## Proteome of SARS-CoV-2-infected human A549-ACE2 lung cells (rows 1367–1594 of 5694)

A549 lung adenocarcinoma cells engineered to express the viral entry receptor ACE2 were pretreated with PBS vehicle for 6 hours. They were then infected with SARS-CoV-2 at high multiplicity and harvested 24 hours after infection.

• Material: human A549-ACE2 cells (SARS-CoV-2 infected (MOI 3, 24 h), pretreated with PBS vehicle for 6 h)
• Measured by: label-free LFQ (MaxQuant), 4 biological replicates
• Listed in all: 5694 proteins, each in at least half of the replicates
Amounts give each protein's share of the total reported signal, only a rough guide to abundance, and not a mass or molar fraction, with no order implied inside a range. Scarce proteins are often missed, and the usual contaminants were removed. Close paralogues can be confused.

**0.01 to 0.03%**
Multidrug resistance-associated protein 1 (ABCC1) [P33527]; ATP-binding cassette sub-family F member 1 (ABCF1) [Q8NE71]; Putative protein-lysine deacylase ABHD14B (ABHD14B) [Q96IU4]; 3-ketoacyl-CoA thiolase, mitochondrial (ACAA2) [P42765]; Acetyl-CoA carboxylase 1 (ACACA) [Q13085]; Acetyl-CoA acetyltransferase, mitochondrial (ACAT1) [P24752]; Acyl-coenzyme A thioesterase 9, mitochondrial (ACOT9) [Q9Y305]; Beta-actin-like protein 2 (ACTBL2) [Q562R1]; Actin-like protein 6A (ACTL6A) [O96019].
Acireductone dioxygenase (ADI1) [Q9BV57]; ADP-dependent glucokinase (ADPGK) [Q9BRR6]; Proteasomal ubiquitin receptor ADRM1 (ADRM1) [Q16186]; Adenylate kinase isoenzyme 1 (AK1) [P00568]; Aflatoxin B1 aldehyde reductase member 2 (AKR7A2) [O43488]; Alpha-aminoadipic semialdehyde dehydrogenase (ALDH7A1) [P49419]; AP-1 complex subunit gamma-1 (AP1G1) [O43747]; AP-2 complex subunit alpha-1 (AP2A1) [O95782]; AP-2 complex subunit alpha-2 (AP2A2) [O94973].
AP-2 complex subunit mu (AP2M1) [Q96CW1]; AP-3 complex subunit beta-1 (AP3B1) [O00203]; Apolipoprotein L2 (APOL2) [Q9BQE5]; ADP-ribosylation factor-like protein 3 (ARL3) [P36405]; Autophagy protein 5 (ATG5) [Q9H1Y0]; Sodium/potassium-transporting ATPase subunit beta-3 (ATP1B3) [P54709]; Plasma membrane calcium-transporting ATPase 1 (ATP2B1) [P20020]; ATP synthase F(0) complex subunit j, mitochondrial (ATP5MJ) [P56378]; ATP synthase F(0) complex subunit k, mitochondrial (ATP5MK) [Q96IX5].
V-type proton ATPase subunit E 1 (ATP6V1E1) [P36543]; Beta-1,4-galactosyltransferase 4 (B4GALT4) [O60513]; Transcription factor BTF3 homolog 4 (BTF3L4) [Q96K17]; Cysteine--tRNA ligase, cytoplasmic (CARS1) [P49589]; Probable cysteine--tRNA ligase, mitochondrial (CARS2) [Q9HA77]; Coiled-coil domain-containing protein 124 (CCDC124) [Q96CT7]; CD81 antigen (CD81) [P60033]; Calcium homeostasis endoplasmic reticulum protein (CHERP) [Q8IWX8]; Charged multivesicular body protein 2b (CHMP2B) [Q9UQN3].
Calcineurin B homologous protein 1 (CHP1) [Q99653]; Chloride intracellular channel protein 4 (CLIC4) [Q9Y696]; Clustered mitochondria protein homolog (CLUH) [O75153]; 2',3'-cyclic-nucleotide 3'-phosphodiesterase (CNP) [P09543]; COP9 signalosome complex subunit 8 (COPS8) [Q99627]; Ubiquinone biosynthesis protein COQ9, mitochondrial (COQ9) [O75208]; Copine-1 (CPNE1) [Q99829]; Oxygen-dependent coproporphyrinogen-III oxidase, mitochondrial (CPOX) [P36551]; Cytochrome b-245 light chain (CYBA) [P13498].
CXXC motif containing zinc binding protein (CZIB) [Q9NWV4]; Small ribosomal subunit protein mS29 (DAP3) [P51398]; DDRGK domain-containing protein 1 (DDRGK1) [Q96HY6]; ATP-dependent RNA helicase DDX19A (DDX19A/DDX19B) [Q9NUU7]; 2,4-dienoyl-CoA reductase [(3E)-enoyl-CoA-producing], mitochondrial (DECR1) [Q16698]; Protein DEK (DEK) [P35659]; Dehydrogenase/reductase SDR family member 7 (DHRS7) [Q9Y394]; Diablo IAP-binding mitochondrial protein (DIABLO) [Q9NR28]; DnaJ homolog subfamily A member 3, mitochondrial (DNAJA3) [Q96EY1].
DnaJ homolog subfamily C member 7 (DNAJC7) [Q99615]; DnaJ homolog subfamily C member 8 (DNAJC8) [O75937]; Dipeptidyl peptidase 9 (DPP9) [Q86TI2]; Developmentally-regulated GTP-binding protein 1 (DRG1) [Q9Y295]; Dynein light chain roadblock-type 1 (DYNLRB1) [Q9NP97]; Enoyl-CoA delta isomerase 1, mitochondrial (ECI1) [P42126]; Interferon-induced, double-stranded RNA-activated protein kinase (EIF2AK2) [P19525]; Zinc phosphodiesterase ELAC protein 2 (ELAC2) [Q9BQ52]; Epithelial membrane protein 3 (EMP3) [P54852].
Band 4.1-like protein 1 (EPB41L1) [Q9H4G0]; Exocyst complex component 4 (EXOC4) [Q96A65]; Protein NOXP20 (FAM114A1) [Q8IWE2]; Constitutive coactivator of PPAR-gamma-like protein 1 (FAM120A) [Q9NZB2]; Protein FAM136A (FAM136A) [Q96C01]; Protein FAM98A (FAM98A) [Q8NCA5]; Polypeptide N-acetylgalactosaminyltransferase 2 (GALNT2) [Q10471]; Glutamine amidotransferase-like class 1 domain-containing protein 3, mitochondrial (GATD3) [P0DPI2]; ATPase GET3 (GET3) [O43681].
GRB10-interacting GYF protein 2 (GIGYF2) [Q6Y7W6]; Guanine nucleotide-binding protein G(s) subunit alpha isoforms short (GNAS) [P63092]; Golgi reassembly-stacking protein 2 (GORASP2) [Q9H8Y8]; Glutamate receptor ionotropic, delta-2 (GRID2) [O43424]; Glutathione S-transferase kappa 1 (GSTK1) [Q9Y2Q3]; GTP-binding protein 4 (GTPBP4) [Q9BZE4]; PTB domain-containing engulfment adapter protein 1 (GULP1) [Q9UBP9]; Hepatoma-derived growth factor-related protein 2 (HDGFL2) [Q7Z4V5]; 3-hydroxyisobutyrate dehydrogenase, mitochondrial (HIBADH) [P31937].
Hemicentin-1 (HMCN1) [Q96RW7]; Heme oxygenase 2 (HMOX2) [P30519]; Peroxisomal multifunctional enzyme type 2 (HSD17B4) [P51659]; Hypoxia up-regulated protein 1 (HYOU1) [Q9Y4L1]; Isocitrate dehydrogenase [NADP], mitochondrial (IDH2) [P48735]; Immunoglobulin-binding protein 1 (IGBP1) [P78318]; Insulin-like growth factor-binding protein 2 (IGFBP2) [P18065]; Inhibitor of nuclear factor kappa-B kinase-interacting protein (IKBIP) [Q70UQ0]; Integrin beta-5 (ITGB5) [P18084].
Kinesin light chain 1 (KLC1) [Q07866]; EKC/KEOPS complex subunit LAGE3 (LAGE3) [Q14657]; Lysosome-associated membrane glycoprotein 1 (LAMP1) [P11279]; Cytosol aminopeptidase (LAP3) [P28838]; La-related protein 1 (LARP1) [Q6PKG0]; Leucine--tRNA ligase, cytoplasmic (LARS1) [Q9P2J5]; Protein lin-7 homolog A (LIN7A) [O14910]; Lon protease homolog, mitochondrial (LONP1) [P36776]; Leucine-rich repeat-containing protein 47 (LRRC47) [Q8N1G4].
Cell growth-regulating nucleolar protein (LYAR) [Q9NX58]; Mitogen-activated protein kinase 1 (MAPK1) [P28482]; Methionine adenosyltransferase 2 subunit beta (MAT2B) [Q9NZL9]; Calcium uniporter protein, mitochondrial (MCU) [Q8NE86]; Protein MEMO1 (MEMO1) [Q9Y316]; ER membrane protein complex subunit 5 (MMGT1) [Q8N4V1]; MOB kinase activator 1A (MOB1A/MOB1B) [Q9H8S9]; Mannosyl-oligosaccharide glucosidase (MOGS) [Q13724]; U3 small nucleolar ribonucleoprotein protein MPP10 (MPHOSPH10) [O00566].
3-mercaptopyruvate sulfurtransferase (MPST) [P25325]; Large ribosomal subunit protein uL14m (MRPL14) [Q6P1L8]; Small ribosomal subunit protein uS7m (MRPS7) [Q9Y2R9]; DNA mismatch repair protein Msh6 (MSH6) [P52701]; Cytochrome c oxidase subunit 3 (MT-CO3) [P00414]; Metastasis-associated protein MTA2 (MTA2) [O94776]; Metaxin-1 (MTX1) [Q13505]; MYG1 exonuclease (MYG1) [Q9HB07]; Myosin-10 (MYH10) [P35580].
N-alpha-acetyltransferase 10 (NAA10) [P41227]; N-alpha-acetyltransferase 50 (NAA50) [Q9GZZ1]; Protein NDRG1 (NDRG1) [Q92597]; Protein NDRG3 (NDRG3) [Q9UGV2]; NADH dehydrogenase [ubiquinone] 1 alpha subcomplex subunit 13 (NDUFA13) [Q9P0J0]; Cytochrome c oxidase subunit NDUFA4 (NDUFA4) [O00483]; Neudesin (NENF) [Q9UMX5]; Na(+)/H(+) exchange regulatory cofactor NHE-RF1 (NHERF1) [O14745]; MKI67 FHA domain-interacting nucleolar phosphoprotein (NIFK) [Q9BYG3].
Omega-amidase NIT2 (NIT2) [Q9NQR4]; Neurolysin, mitochondrial (NLN) [Q9BYT8]; Nucleolar complex protein 2 homolog (NOC2L) [Q9Y3T9]; Nucleolar complex protein 3 homolog (NOC3L) [Q8WTT2]; Nucleolar complex protein 4 homolog (NOC4L) [Q9BVI4]; Nuclear protein localization protein 4 homolog (NPLOC4) [Q8TAT6]; RNA cytosine C(5)-methyltransferase NSUN2 (NSUN2) [Q08J23]; Cytosolic Fe-S cluster assembly factor NUBP2 (NUBP2) [Q9Y5Y2]; Nuclear pore complex protein Nup98-Nup96 (NUP98) [P52948].
Ornithine aminotransferase, mitochondrial (OAT) [P04181]; 2-oxoglutarate dehydrogenase complex component E1 (OGDH) [Q02218]; Oxidoreductase-like domain-containing protein 1 (OXLD1) [Q5BKU9]; Polyadenylate-binding protein-interacting protein 1 (PAIP1) [Q9H074]; Serine/threonine-protein kinase PAK 4 (PAK4) [O96013]; Pyridoxal-dependent decarboxylase domain-containing protein 1 (PDXDC1) [Q6P996]; Protein pelota homolog (PELO) [Q9BRX2]; Prefoldin subunit 2 (PFDN2) [Q9UHV9]; Prefoldin subunit 6 (PFDN6) [O15212].
Phosphoglucomutase-1 (PGM1) [P36871]; Peptidyl-prolyl cis-trans isomerase NIMA-interacting 1 (PIN1) [Q13526]; Peptidyl-prolyl cis-trans isomerase NIMA-interacting 4 (PIN4) [Q9Y237]; Procollagen-lysine,2-oxoglutarate 5-dioxygenase 2 (PLOD2) [O00469]; Phosphomannomutase 2 (PMM2) [O15305]; Pinin (PNN) [Q9H307]; GDP-fucose protein O-fucosyltransferase 1 (POFUT1) [Q9H488]; Inorganic pyrophosphatase 2, mitochondrial (PPA2) [Q9H2U2]; Peptidyl-prolyl cis-trans isomerase F, mitochondrial (PPIF) [P30405].
Serine/threonine-protein phosphatase 2A 55 kDa regulatory subunit B alpha isoform (PPP2R2A) [P63151]; 26S proteasome non-ATPase regulatory subunit 14 (PSMD14) [O00487]; Paraspeckle component 1 (PSPC1) [Q8WXF1]; Protein tyrosine phosphatase type IVA 2 (PTP4A2) [Q12974]; Tyrosine-protein phosphatase non-receptor type 12 (PTPN12) [Q05209]; Receptor-type tyrosine-protein phosphatase S (PTPRS) [Q13332]; Pseudouridylate synthase 7 homolog (PUS7) [Q96PZ0]; Dihydropteridine reductase (QDPR) [P09417]; Ras-related protein Rab-21 (RAB21) [Q9UL25].
Ras-related protein Rab-35 (RAB35) [Q15286]; Serine hydrolase RBBP9 (RBBP9) [O75884]; RNA-binding protein 39 (RBM39) [Q14498]; ATP-dependent DNA helicase Q1 (RECQL) [P46063]; Replication factor C subunit 5 (RFC5) [P40937]; Raftlin (RFTN1) [Q14699]; Ribulose-phosphate 3-epimerase (RPE) [Q96AT9]; RRP12-like protein (RRP12) [Q5JTH9]; Reticulon-1 (RTN1) [Q16799].
SAP domain-containing ribonucleoprotein (SARNP) [P82979]; Sterol carrier protein 2 (SCP2) [P22307]; Succinate dehydrogenase [ubiquinone] flavoprotein subunit, mitochondrial (SDHA) [P31040]; SEC23-interacting protein (SEC23IP) [Q9Y6Y8]; Protein transport protein Sec24C (SEC24C) [P53992]; Septin-11 (SEPTIN11) [Q9NVA2]; Splicing factor 3A subunit 2 (SF3A2) [Q15428]; Sideroflexin-3 (SFXN3) [Q9BWM7]; Small glutamine-rich tetratricopeptide repeat-containing protein alpha (SGTA) [O43765].
Monocarboxylate transporter 1 (SLC16A1) [P53985]; SAFB-like transcription modulator (SLTM) [Q9NWH9]; Mothers against decapentaplegic homolog 2 (SMAD2) [Q15796]; Structural maintenance of chromosomes protein 1A (SMC1A) [Q14683]; Small nuclear ribonucleoprotein E (SNRPE) [P62304]; Sorting nexin-1 (SNX1) [Q13596]; Sorting nexin-5 (SNX5) [Q9Y5X3]; Kunitz-type protease inhibitor 2 (SPINT2) [O43291]; Signal peptide peptidase-like 2A (SPPL2A) [Q8TCT8].
Serine palmitoyltransferase 1 (SPTLC1) [O15269]; Serine/arginine repetitive matrix protein 1 (SRRM1) [Q8IYB3]; Serine/arginine-rich splicing factor 10 (SRSF10) [O75494]; Serine/arginine-rich splicing factor 9 (SRSF9) [Q13242]; Syntaxin-5 (STX5) [Q13190]; Protein SGT1 homolog (SUGT1) [Q9Y2Z0]; Sulfotransferase 1A3 (SULT1A3/SULT1A4) [P0DMM9]; Synaptophysin-like protein 1 (SYPL1) [Q16563]; Tubulin-specific chaperone E (TBCE) [Q15813].
Transcription elongation factor A protein 1 (TCEA1) [P23193]; Tissue factor pathway inhibitor 2 (TFPI2) [P48307]; THUMP domain-containing protein 1 (THUMPD1) [Q9NXG2]; Mitochondrial import inner membrane translocase subunit Tim10 (TIMM10) [P62072]; Voltage-gated monoatomic cation channel TMEM109 (TMEM109) [Q9BVC6]; Transmembrane protein 14C (TMEM14C) [Q9P0S9]; Transmembrane protein 33 (TMEM33) [P57088]; Thioredoxin-related transmembrane protein 2 (TMX2) [Q9Y320]; E3 ubiquitin/ISG15 ligase TRIM25 (TRIM25) [Q14258].
Pachytene checkpoint protein 2 homolog (TRIP13) [Q15645]; Thyroid receptor-interacting protein 6 (TRIP6) [Q15654]; CCA tRNA nucleotidyltransferase 1, mitochondrial (TRNT1) [Q96Q11]; Transformation/transcription domain-associated protein (TRRAP) [Q9Y4A5]; Translocator protein (TSPO) [P30536]; Titin (TTN) [Q8WZ42]; Thioredoxin, mitochondrial (TXN2) [Q99757]; U2 snRNP-associated SURP motif-containing protein (U2SURP) [O15042]; Ubiquilin-4 (UBQLN4) [Q9NRR5].
Nucleolar transcription factor 1 (UBTF) [P17480]; Ubiquitin carboxyl-terminal hydrolase isozyme L3 (UCHL3) [P15374]; Uridine phosphorylase 1 (UPP1) [Q16831]; Cytochrome b-c1 complex subunit 7 (UQCRB) [P14927]; Ubiquitin carboxyl-terminal hydrolase 14 (USP14) [P54578]; Ubiquitin carboxyl-terminal hydrolase 39 (USP39) [Q53GS9]; Ubiquitin carboxyl-terminal hydrolase 9X (USP9X) [Q93008]; Vacuolar protein sorting-associated protein 4A (VPS4A) [Q9UN37]; Vacuolar protein sorting-associated protein 52 homolog (VPS52) [Q8N1B4].
Ribosome biogenesis protein WDR12 (WDR12) [Q9GZL7]; WD repeat-containing protein 18 (WDR18) [Q9BV38]; Synaptobrevin homolog YKT6 (YKT6) [O15498].